# Slc6a18, Sodium-dependent neutral amino acid transporter B(0)AT3, Rattus norvegicus [Q62687]

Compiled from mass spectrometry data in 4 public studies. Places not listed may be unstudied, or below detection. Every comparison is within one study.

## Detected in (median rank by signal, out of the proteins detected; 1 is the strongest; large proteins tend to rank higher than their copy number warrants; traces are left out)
• urine | rank 190 of 1900 (1 study)
• kidney tubules | rank 2100 of 5900 (1 study)
• kidney | rank 2900 of 7600 (2 studies, 1900 to 3800)
• glomerulus | rank 3300 of 6200 (1 study)

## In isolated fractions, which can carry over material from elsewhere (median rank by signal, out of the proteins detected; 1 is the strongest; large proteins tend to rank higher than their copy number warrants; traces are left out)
• urine, extracellular vesicles | rank 72 of 410 (1 study)